**yakc, Aldo-keto reductase yakc [NADP(+)] in Schizosaccharomyces pombe**

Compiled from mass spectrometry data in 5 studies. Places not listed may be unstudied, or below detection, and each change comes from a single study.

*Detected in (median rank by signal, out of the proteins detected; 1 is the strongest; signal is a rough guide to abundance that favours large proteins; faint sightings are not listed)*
* cultured cells; #650 of 2400 (3 studies, 140 to 990)

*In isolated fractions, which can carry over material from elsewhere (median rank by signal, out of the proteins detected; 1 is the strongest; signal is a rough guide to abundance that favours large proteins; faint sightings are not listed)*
* cultured cells, culture medium; #720 of 2800 (1 study)

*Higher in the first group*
* phosphate-free medium for 4 h vs before starvation — Schizosaccharomyces pombe whole-cell lysates — 1.8-fold
* phosphate-free medium for 8 h vs before starvation — Schizosaccharomyces pombe whole-cell lysates — 5.9-fold
* phosphate-free medium for 12 h vs before starvation — Schizosaccharomyces pombe whole-cell lysates — 6.7-fold
* phosphate-free medium for 24 h vs before starvation — Schizosaccharomyces pombe whole-cell lysates — 6.6-fold
* phosphate starvation for 12 h vs phosphate-replete medium — culture medium of Schizosaccharomyces pombe cells grown in defined synthetic medium for 12 h — 12-fold (n=3)

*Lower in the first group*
* thiamine (6 h, slp1 repression) vs 0 h — fission yeast p41-nmt1:slp1 cells grown in EMM — 1.7-fold (n=4)